Title: Protein content of purified outer membrane vesicles from Xanthomonas citri pv. citri 306

Xanthomonas citri pv. citri causes citrus canker, and like other gram-negative bacteria it sheds outer membrane vesicles, small spheres pinched off from its outer membrane. The bacteria were grown on agar plates, and vesicles were collected from the scraped cultures by ultracentrifugation, passed through a filter to remove cells and purified on a density gradient before their proteins were digested in solution and measured.

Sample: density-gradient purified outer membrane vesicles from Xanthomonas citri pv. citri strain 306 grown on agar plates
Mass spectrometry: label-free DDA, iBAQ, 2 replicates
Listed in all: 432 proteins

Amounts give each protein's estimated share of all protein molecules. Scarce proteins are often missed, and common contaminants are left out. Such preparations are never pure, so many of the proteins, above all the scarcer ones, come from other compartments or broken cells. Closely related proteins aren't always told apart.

Outer membrane protein (mopB): 11%; Peptidoglycan-associated protein (ompP6): 8.6%; Outer membran protein (uptD): 8.1%; Outer membrane protein (uptE): 7.1%; Cell division coordinator CpoB (cpoB): 5.3%; Tol-Pal system protein TolB (tolB): 3.8%; Large ribosomal subunit protein uL22 (rplV): 2.1%; Large ribosomal subunit protein bL20 (rplT): 2.1%; Uncharacterized protein (XAC0232): 1.7%; Large ribosomal subunit protein bL17 (rplQ): 1.5%; Uncharacterized protein (XAC3657): 1.5%; Peptidoglycan-associated outer membrane lipoprotein (pcp): 1.4%; TonB-dependent receptor (fecA): 1.4%; Uncharacterized protein (XAC1761): 1.3%; OmpA-related protein (XAC4274): 1.2%; Biopolymer transport ExbB protein (exbB): 1.1%; Large ribosomal subunit protein uL5 (rplE): 1.1%; Alkaline phosphatase (phoA): 1%; Uncharacterized protein (XAC0036): 1%; Beta-lactamase (bla): 1%; Large ribosomal subunit protein bL28 (rpmB): 0.93%; Small ribosomal subunit protein uS15 (rpsO): 0.92%; Uncharacterized protein (XAC0677): 0.92%; Large ribosomal subunit protein uL14 (rplN): 0.91%.
Periplasmic serine endoprotease DegP-like (mucD): 0.88%; Outer membrane protein assembly factor BamE (smpA): 0.83%; Ysc84 domain-containing protein (XAC4219): 0.83%; Small ribosomal subunit protein uS13 (rpsM): 0.73%; Outer membrane protein assembly factor BamA (oma): 0.7%; Uncharacterized protein (XAC0223): 0.68%; Lipoprotein (nlpD): 0.67%; Outer membrane protein W (ompW): 0.62%; BON domain-containing protein (XAC0682): 0.61%; Outer membrane protein assembly factor BamB (bamB): 0.6%; Large ribosomal subunit protein uL23 (rplW): 0.59%; Superoxide dismutase (yojM): 0.59%; Uncharacterized protein (XAC3108): 0.59%; Small ribosomal subunit protein bS21 (rpsU): 0.56%; Large ribosomal subunit protein uL13 (rplM): 0.53%; Uncharacterized protein (XAC3525): 0.52%; Fimbrillin (fimA): 0.51%; Uncharacterized protein (XAC3660): 0.49%; Peptidyl-prolyl cis-trans isomerase (XAC1585): 0.49%; Fimbrial biogenesis protein (pilF): 0.48%; Polyphosphate-selective porin O (oprO): 0.48%; Large ribosomal subunit protein uL16 (rplP): 0.47%; Uncharacterized protein (XAC0765): 0.47%; Uncharacterized protein (XAC2525): 0.46%.
TonB-dependent receptor (iroN): 0.44%; Outer membrane protein Slp (slp): 0.43%; TonB-dependent receptor (btuB): 0.41%; Lipoprotein (vacJ): 0.4%; Chaperonin GroEL (groEL): 0.37%; Uncharacterized protein (XAC2963): 0.37%; PNPLA domain-containing protein (XAC0177): 0.35%; Lipase (estA): 0.35%; Toluene tolerance protein (yrbC): 0.32%; Tol-Pal system protein TolQ (tolQ): 0.3%; Uncharacterized protein (XAC1230): 0.29%; Small ribosomal subunit protein uS4 (rpsD): 0.28%; TPR_REGION domain-containing protein (XAC0007): 0.27%; Peptidyl-prolyl cis-trans isomerase (fkpA): 0.27%; Outer membrane protein assembly factor BamD (comL): 0.26%; Uncharacterized protein (XAC3351): 0.25%; Small ribosomal subunit protein uS8 (rpsH): 0.24%; Uncharacterized protein (XAC1324): 0.24%; OmpA family protein (XAC1479): 0.24%; Serine protease (XAC1349): 0.23%; Outer membrane receptor for ferric iron uptake (fhuE): 0.23%; Small ribosomal subunit protein uS14 (rpsN): 0.23%; D-amino acid dehydrogenase (dadA): 0.22%; TonB-dependent receptor (fyuA): 0.22%.
Small ribosomal subunit protein bS18 (rpsR): 0.22%; Chaperone SurA (surA): 0.22%; Uncharacterized protein (XAC3155): 0.21%; Siderophore receptor protein (pfeA): 0.2%; Uncharacterized protein (XAC1240): 0.2%; VirB9 protein (virB9): 0.19%; SPOR domain-containing protein (XAC3917): 0.18%; Large ribosomal subunit protein uL11 (rplK): 0.18%; DUF4189 domain-containing protein (XAC2611): 0.17%; Uncharacterized protein (XAC1497): 0.16%; Uncharacterized protein (XAC2958): 0.16%; Large ribosomal subunit protein bL21 (rplU): 0.16%; Uncharacterized protein (XAC2562): 0.16%; Tol-Pal system protein TolR (tolR): 0.14%; Uncharacterized protein (XAC0747): 0.14%; Endo/exonuclease/phosphatase domain-containing protein (XAC1238): 0.14%; CASH domain-containing protein (XAC1434): 0.14%; Peptidase_M48 domain-containing protein (XAC0006): 0.13%; Carboxyl-terminal protease (ctp): 0.13%; Periplasmic serine endoprotease DegP-like (htrA): 0.12%; Large ribosomal subunit protein uL18 (rplR): 0.12%; Outer-membrane lipoprotein LolB (lolB): 0.12%; Uncharacterized protein (XAC0272): 0.12%; DNA transport competence protein (comEA): 0.12%.
Uncharacterized protein (XAC1163): 0.11%; Outer-membrane lipoprotein carrier protein (lolA): 0.11%; Cell division topological specificity factor (minE): 0.11%; Oar protein (oar): 0.11%; Uncharacterized protein (XAC1062): 0.1%; Rick_17kDa_Anti domain-containing protein (XAC2914): 0.1%; Large ribosomal subunit protein uL15 (rplO): 0.099%; Ferric enterobactin receptor (bfeA): 0.097%; Large ribosomal subunit protein uL2 (rplB): 0.094%; Cellulase (egl): 0.093%; ATP synthase gamma chain (atpG): 0.092%; Uncharacterized protein (XAC2353): 0.091%; Uncharacterized protein (XAC1013): 0.091%; ATP synthase subunit alpha (atpA): 0.091%; Colicin V production protein (cvpA): 0.09%; Iron receptor (fhuA): 0.087%; Large ribosomal subunit protein uL4 (rplD): 0.086%; Alanyl dipeptidyl peptidase (XAC1204): 0.086%; DNA-binding protein (XAC3568): 0.086%; ATP synthase subunit beta (atpD): 0.085%; Polyvinylalcohol dehydrogenase (XAC4199): 0.083%; DNA-binding related protein (XAC3123): 0.082%; Peptidyl-dipeptidase (dcp): 0.081%; LPS-assembly lipoprotein LptE (rlpB): 0.076%.
DUF2147 domain-containing protein (XAC1387): 0.076%; OmpA-related protein (XAC4273): 0.074%; Peptidyl-prolyl cis-trans isomerase (XAC2789): 0.074%; Porin (rpfN): 0.071%; Tail-specific protease (prc): 0.071%; Peptidase (XAC4004): 0.069%; DUF2807 domain-containing protein (XAC1545): 0.068%; Signal peptidase I (lepB): 0.067%; Fatty acyl CoA synthetase (XAC4096): 0.067%; Endolytic peptidoglycan transglycosylase RlpA (rlpA): 0.066%; Nucleoside diphosphate kinase (ndk): 0.066%; N-acyl-L-amino acid amidohydrolase (amaA): 0.066%; Lipoprotein (XAC3667): 0.065%; Small ribosomal subunit protein uS7 (rpsG): 0.065%; TonB_dep_Rec domain-containing protein (XAC2312): 0.064%; Uncharacterized protein (XAC0868): 0.063%; Small ribosomal subunit protein uS3 (rpsC): 0.059%; N-acetylmuramoyl-L-alanine amidase (XAC3860): 0.059%; Uncharacterized protein (XAC3439): 0.058%; Uncharacterized protein (XAC2543): 0.058%; TldD protein (tldD): 0.056%; Uncharacterized protein (XAC0891): 0.052%; YkuD domain-containing protein (XAC3367): 0.052%; Uncharacterized protein (XAC1836): 0.052%.
Nuclease (XAC0274): 0.051%; Glyceraldehyde-3-phosphate dehydrogenase (gapA): 0.051%; Co-chaperonin GroES (groES): 0.051%; Uncharacterized protein (XAC3125): 0.05%; Elongation factor Tu (tufA): 0.05%; Uncharacterized protein (XAC1543): 0.049%; N-acetylmuramoyl-L-alanine amidase (amiC): 0.049%; Outer membrane protein (omp21): 0.048%; Membrane-bound lytic murein transglycosylase D (dniR): 0.048%; Translation initiation factor IF-3 (infC): 0.047%; Acyl-CoA thiolase (yfcY): 0.047%; DNA-directed RNA polymerase subunit beta' (rpoC): 0.046%; DNA-directed RNA polymerase subunit beta (rpoB): 0.045%; Uncharacterized protein (XAC3380): 0.045%; Serine-type D-Ala-D-Ala carboxypeptidase (dacC): 0.044%; Membrane-bound lytic transglycosylase (mltB): 0.043%; Iron transporter (yncD): 0.041%; Ferripyoverdine receptor (fpvA): 0.041%; Phytoene desaturase (XAC3594): 0.041%; Uncharacterized protein (XAC2301): 0.04%; Uncharacterized protein (XAC0294): 0.039%; Autotransporter assembly factor TamA (XAC4204): 0.037%; Uncharacterized protein (XAC4267): 0.036%; Uncharacterized protein (XAC2465): 0.036%.
GumB protein (gumB): 0.035%; YceI domain-containing protein (XAC0555): 0.035%; Aminopeptidase (XAC3309): 0.035%; CRP-like protein Clp (clp): 0.034%; Protein HflC (hflC): 0.034%; Lipoprotein (XAC2753): 0.033%; LPS-assembly protein LptD (lptD): 0.033%; Polyribonucleotide nucleotidyltransferase (pnp): 0.032%; Uncharacterized protein (XAC1030): 0.031%; Cytochrome bo(3) ubiquinol oxidase subunit 1 (cyoB): 0.031%; Uncharacterized protein (XAC4044): 0.031%; TPR_REGION domain-containing protein (XAC0946): 0.031%; Succinate dehydrogenase iron-sulfur subunit (sdhB): 0.031%; Protein HflK (hflK): 0.031%; S-adenosylmethionine synthase (metK): 0.03%; TolA protein (tolA): 0.029%; Uncharacterized protein (XAC4318): 0.029%; Uncharacterized protein (XAC3182): 0.028%; Uncharacterized protein (XAC0292): 0.028%; Zinc protease (XAC0609): 0.028%; Metallopeptidase (XAC2747): 0.027%; Fructose-1,6-bisphosphatase class 1 (fbp): 0.027%; Small ribosomal subunit protein uS2 (rpsB): 0.026%; Uncharacterized protein (XAC3007): 0.026%.
Thiol:disulfide interchange protein DsbA (dsbA): 0.026%; Uncharacterized protein (XAC1629): 0.026%; Uncharacterized protein (XAC2821): 0.025%; Dolichol-phosphate mannosyltransferase (dpm1): 0.025%; Dihydroorotate dehydrogenase (quinone) (pyrD): 0.025%; Uncharacterized protein (XAC2819): 0.025%; Gamma-glutamyltranspeptidase (ggt): 0.024%; Aminotransferase (hisC): 0.024%; Lytic murein transglycosylase (mlt): 0.024%; Uncharacterized protein (XAC2613): 0.024%; Rick_17kDa_Anti domain-containing protein (XAC0678): 0.023%; Uncharacterized protein (XAC2946): 0.023%; Uncharacterized protein (XAC3633): 0.023%; HDOD domain-containing protein (XAC1201): 0.022%; Protein translocase subunit SecY (secY): 0.022%; Uncharacterized protein (XAC0692): 0.022%; Endo/exonuclease/phosphatase domain-containing protein (XAC0672): 0.02%; Uncharacterized protein (XAC4178): 0.02%; Uncharacterized protein (XAC1306): 0.02%; Uncharacterized protein (XAC2964): 0.02%; Uncharacterized protein (XAC0528): 0.019%; Aminopeptidase (XAC0615): 0.019%; DUF4189 domain-containing protein (XAC2606): 0.018%; Uncharacterized protein (XAC3686): 0.018%.
Acetyl-coenzyme A synthetase (acsA): 0.018%; Alpha-glucosidase (aglA): 0.017%; Glutamate dehydrogenase (XAC2496): 0.017%; Ribonuclease PH (rph): 0.017%; Soluble lytic murein transglycosylase (slt): 0.017%; Uncharacterized protein (XAC2962): 0.016%; Electron transfer flavoprotein-ubiquinone oxidoreductase (etf-QO): 0.016%; Penicillin-binding protein 1B (ponB): 0.016%; Positive regulator of sigma-B (rsbR): 0.016%; DUF2059 domain-containing protein (XAC0245): 0.016%; Uncharacterized protein (XAC1393): 0.016%; Hemerythrin domain-containing protein (XAC2483): 0.016%; PHB domain-containing protein (XAC1236): 0.016%; Dehydrogenase (yliI): 0.016%; Outer membrane lipoprotein Blc (blc): 0.015%; dTDP-glucose 4,6-dehydratase (rmlB): 0.015%; Uncharacterized protein (XAC3251): 0.015%; VirB10 protein (virB10): 0.015%; DUF2272 domain-containing protein (XAC2682): 0.015%; Large ribosomal subunit protein uL10 (rplJ): 0.014%; Gluconolactonase (XAC0887): 0.014%; Beta-glucosidase (bglS): 0.014%; Cyclomaltodextrin glucanotransferase (cgt): 0.014%; Thioredoxin domain-containing protein (XAC0450): 0.014%.
Nucleotide-binding protein XAC3671 (XAC3671): 0.014%; Uncharacterized protein (XAC4164): 0.014%; NADH-quinone oxidoreductase subunit D (nuoD): 0.014%; Asparaginase (aspG): 0.013%; Uridylate kinase (pyrH): 0.013%; Uncharacterized protein (XAC0544): 0.013%; Putative beta-barrel assembly-enhancing protease (XAC1043): 0.013%; DNA topoisomerase 4 subunit A (parC): 0.013%; Virulence protein (acvB): 0.013%; Periplasmic trehalase (treA): 0.013%; NAD dependent epimerase/dehydratase/dehydrogenase (XAC3593): 0.012%; Small ribosomal subunit protein bS6 (rpsF): 0.012%; F5/8 type C domain-containing protein (XAC2307): 0.012%; Inositol-1-monophosphatase (suhB): 0.012%; TolC protein (tolC): 0.012%; Enolase (eno): 0.012%; Cytochrome D ubiquinol oxidase subunit I (cydA): 0.012%; Lipopolysaccharide export system protein LptA (lptA): 0.012%; Peptidase (XAC2999): 0.012%; Uncharacterized protein (XAC0027): 0.011%; Two-component system regulatory protein (phoP): 0.011%; Uncharacterized protein (XAC0468): 0.011%; ATP synthase subunit b (atpF): 0.011%; Aminopeptidase (pepN): 0.011%.
Queuine tRNA-ribosyltransferase (tgt): 0.011%; Uncharacterized protein (XAC1502): 0.011%; DLH domain-containing protein (XAC2907): 0.011%; Metallopeptidase (XAC2745): 0.011%; AcetylCoA_hyd_C domain-containing protein (XAC3364): 0.011%; Prolyl oligopeptidase (XAC0628): 0.01%; Chaperone protein DnaK (dnaK): 0.01%; LysM domain-containing protein (XAC3802): 0.01%; Oxoglutarate dehydrogenase (succinyl-transferring) (odhA): 0.0097%; Alginate_exp domain-containing protein (XAC1397): 0.0096%; Uncharacterized protein (XAC0592): 0.0095%; TonB protein (tonB): 0.0094%; Uncharacterized protein (XAC0665): 0.0092%; Protein translocase subunit SecA (secA): 0.0092%; Beta sliding clamp (dnaN): 0.0088%; Uncharacterized protein (XAC3501): 0.0087%; Enoyl-[acyl-carrier-protein] reductase [NADH] (fabV): 0.0087%; Uncharacterized protein (XAC0623): 0.0087%; Phosphoglucomutase (xanA): 0.0086%; Methyl-accepting chemotaxis protein (XAC2169): 0.0086%; Acetylhydrolase (XAC1564): 0.0086%; Protease II (ptrB): 0.0083%; Uncharacterized protein (XAC1609): 0.0083%; Molybdate-binding protein ModA (modA): 0.0083%.
Peptidase (XAC2361): 0.008%; ABC transporter sulfate binding protein (sbp): 0.008%; Uncharacterized protein (XAC0289): 0.0076%; Stringent starvation protein A (sspA): 0.0076%; Membrane protein (XAC0473): 0.0072%; Rick_17kDa_Anti domain-containing protein (XAC1471): 0.0072%; Thiol:disulfide interchange protein (dsbC): 0.0072%; Glucose-6-phosphate 1-epimerase (XAC4296): 0.0071%; Large ribosomal subunit protein uL6 (rplF): 0.0071%; Uncharacterized protein (XAC4135): 0.007%; DD-transpeptidase (mrcA): 0.0069%; Uncharacterized protein (XAC4262): 0.0068%; Uncharacterized protein (XAC3596): 0.0068%; SGNH_hydro domain-containing protein (XAC0836): 0.0066%, seen in 1 of 2; Glycine--tRNA ligase alpha subunit (glyQ): 0.0066%; DUF4142 domain-containing protein (XAC3972): 0.0066%; NADH-quinone oxidoreductase subunit F (nuoF): 0.0065%; Asparaginase (ansA): 0.0064%; Ubiquinone biosynthesis O-methyltransferase (ubiG): 0.0064%; Ferrichrome-iron receptor 3 (XAC3756): 0.0061%; Uncharacterized protein (XAC0025): 0.0061%; VirB6 protein (virB6): 0.0059%; DNA-3-methyladenine glycosylase (XAC1232): 0.0059%, seen in 1 of 2; Ribosome association toxin RatA (XAC1514): 0.0059%.
Uncharacterized protein (XAC2610): 0.0059%; Cardiolipin synthase (cls): 0.0058%; Uncharacterized protein (XAC2931): 0.0057%; Ubiquinol oxidase subunit 2 (cyoA): 0.0056%; Glycerol-3-phosphate dehydrogenase (glpD): 0.0056%; Cyclohexadienyl dehydratase (pheC): 0.0054%; Cell division protein FtsQ (ftsQ): 0.0053%; TonB-dependent receptor (cirA): 0.0052%; Dipeptidase (XAC4362): 0.0051%; Enterocin biosynthesis related protein (XAC4345): 0.005%; NADPH-dependent 7-cyano-7-deazaguanine reductase (queF): 0.0049%; Uncharacterized protein (XAC0838): 0.0048%; Uncharacterized protein (XAC3183): 0.0047%; Small ribosomal subunit protein uS11 (rpsK): 0.0046%; OMP_b-brl domain-containing protein (XAC3926): 0.0046%, seen in 1 of 2; Uncharacterized protein (XAC0227): 0.0045%, seen in 1 of 2; Zinc metalloprotease (XAC1414): 0.0045%; Cell division inhibitor MinD (minD): 0.0044%; General secretion pathway protein D (xpsD): 0.0043%; Protease 4 (sppA): 0.0043%; L-lactate dehydrogenase (lldD): 0.0042%; YceI domain-containing protein (XAC3032): 0.0042%; Glucose-6-phosphate 1-dehydrogenase (zwf): 0.0041%; PTS system, fructose-specific IIBC component (fruA): 0.0039%.
Aminotransferase (tyrB): 0.0039%; DNA translocase FtsK (ftsK): 0.0038%; L-fucose dehydrogenase (XAC0158): 0.0038%; Uncharacterized protein (XAC3083): 0.0037%; Prolyl oligopeptidase family protein (XAC1200): 0.0037%; Arginine--tRNA ligase (argS): 0.0037%; PilY1 protein (pilY1): 0.0037%; Uncharacterized protein (XAC4300): 0.0036%; ATP-dependent Clp protease proteolytic subunit (clpP): 0.0036%; Uncharacterized protein (XAC3880): 0.0036%; Aconitate hydratase B (acnB): 0.0035%; Adenylosuccinate synthetase (purA): 0.0034%; Beta-lactamase (XAC2806): 0.0034%; Type IV secretion system protein (virB11): 0.0034%; Uncharacterized protein (XAC2544): 0.0032%, seen in 1 of 2; GTP-binding elongation factor protein (typA): 0.0031%; Nucleoside transporter (yeiM): 0.003%; Ribonuclease E (rne): 0.003%; Dipeptidyl peptidase (XAC4106): 0.003%; 3-hydroxybutyryl-CoA dehydratase (crt): 0.003%; Cysteine desulfurase (nifS): 0.0029%, seen in 1 of 2; Amino acid transporter (yhdG): 0.0029%; Outer membrane lipoprotein Blc (XAC0626): 0.0029%; ABC transporter ATP-binding protein (nodI): 0.0029%.
Small conductance mechanosensitive ion channel (yggB): 0.0029%; Rap1a domain-containing protein (XAC4002): 0.0028%; Phosphoglycerate kinase (pgk): 0.0028%; Uncharacterized protein (XAC0097): 0.0028%; Integration host factor subunit alpha (ihfA): 0.0027%, seen in 1 of 2; Isocitrate dehydrogenase (icd): 0.0026%; Carboxylic ester hydrolase (XAC3315): 0.0026%; 5-methyltetrahydropteroyltriglutamate-homocysteine methyltransferase (metE): 0.0026%; Glucose-fructose oxidoreductase (gfo): 0.0025%; Methyl parathion hydrolase (mpd): 0.0024%; Uncharacterized protein (XAC4035): 0.0024%; Uncharacterized protein (XAC3635): 0.0023%; Uncharacterized protein (XAC1503): 0.0022%; Poly(A) polymerase I (pcnB): 0.0021%; TPR_21 domain-containing protein (XAC2019): 0.0021%; Nuclease (nucH): 0.002%; Histidine--tRNA ligase (hisS): 0.002%; NADH-quinone oxidoreductase subunit C (nuoC): 0.002%; Dihydrolipoyl dehydrogenase (lpdA): 0.0019%; Alanine--tRNA ligase (alaS): 0.0018%, seen in 1 of 2; Glycos_transf_1 domain-containing protein (XAC0731): 0.0018%; Flagellin (fliC): 0.0017%; Uncharacterized protein (XAC1379): 0.0017%; Glycerophosphoryl diester phosphodiesterase (glpQ): 0.0017%.
Uncharacterized protein (XAC0573): 0.0017%; Accessory protein (plaS): 0.0017%, seen in 1 of 2; Endoproteinase Arg-C (XAC2992): 0.0016%; ATP-dependent zinc metalloprotease FtsH (hflB): 0.0016%; Catalase-related peroxidase (srpA): 0.0016%; Succinate dehydrogenase flavoprotein subunit (sdhA): 0.0016%; Cyanide insensitive terminal oxidase (cioA): 0.0016%; Flagellar hook protein FlgE (flgE): 0.0016%; Histidine kinase (XAC0683): 0.0015%; Valine-pyruvate aminotransferase (avtA): 0.0015%, seen in 1 of 2; DNA topoisomerase 1 (topA): 0.0015%; Elongation factor G (fusA): 0.0015%; Transcriptional regulator (XAC3461): 0.0015%, seen in 1 of 2; Peptidylprolyl isomerase (ppiD): 0.0014%; Glyco_hydro_2_C domain-containing protein (XAC0792): 0.0013%; Phosphodiesterase-nucleotide pyrophosphatase (XAC2824): 0.0013%, seen in 1 of 2; DUF2156 domain-containing protein (XAC1369): 0.0012%; Acyl-coenzyme A dehydrogenase (XAC3054): 0.0012%; Uncharacterized protein (XAC2796): 0.0011%; L-isoaspartyl protein carboxyl methyltransferase (pcm): 0.0011%; Glucans biosynthesis protein D (opgD): 0.0011%; Ankyrin-like protein (XAC0070): 0.0011%; Dihydrodipicolinate synthetase (dapA): 0.001%; Probable lipid II flippase MurJ (mviN): 0.001%.
Rhamnogalacturonan endolyase (rhgB): 0.00087%, seen in 1 of 2; Peptidase_S9 domain-containing protein (XAC0805): 0.00085%; ATP-dependent RNA helicase RhlB (rhlB): 0.00085%; GDE_C domain-containing protein (XAC2598): 0.00079%; Uncharacterized protein (XAC0112): 0.00077%; Sialic acid-specific 9-O-acetylesterase (XAC1771): 0.00075%; Flagella basal body P-ring formation protein FlgA (flgA): 0.00073%; Oxidoreductase (XAC3590): 0.00073%; Uncharacterized protein (XAC2530): 0.00071%; Sugar ABC transporter ATP-binding protein (ugpC): 0.0007%; RhsD protein (XAC3245): 0.00062%; Phosphoenolpyruvate synthase (ppsA): 0.00048%, seen in 1 of 2; Tropinone reductase (trn2): 0.00047%, seen in 1 of 2; Uncharacterized protein (XAC2463): 0.00046%, seen in 1 of 2; Phenylalanine--tRNA ligase beta subunit (pheT): 0.00044%, seen in 1 of 2; Fimbrial assembly protein (pilQ): 0.00043%, seen in 1 of 2; GMP synthase [glutamine-hydrolyzing] (guaA): 0.00039%, seen in 1 of 2; Transketolase (tktA): 0.00037%, seen in 1 of 2; Methionine--tRNA ligase (metG): 0.00036%; Beta-mannosidase (XAC3075): 0.00036%; Ribosome-recycling factor (frr): 0.00032%, seen in 1 of 2; N-acetylmuramoyl-L-alanine amidase (XAC3279): 0.00029%; Carboxylic ester hydrolase (XAC1213): 0.00024%, seen in 1 of 2; Carboxypeptidase-related protein (XAC1713): 0.00017%, seen in 1 of 2.

The most abundant proteins are outer membrane porins and the peptidoglycan-anchoring machinery (the OmpA-family protein MopB, the Tol-Pal components TolB and Pal, and CpoB), which is the expected core of vesicles budding from the envelope. TonB-dependent receptors such as FecA, IroN and BtuB, together with the energizing protein ExbB, fit the vesicles' proposed role in nutrient and siderophore uptake. Several ribosomal proteins also rank high, which may reflect cytoplasmic material carried along from lysed cells rather than true vesicle cargo.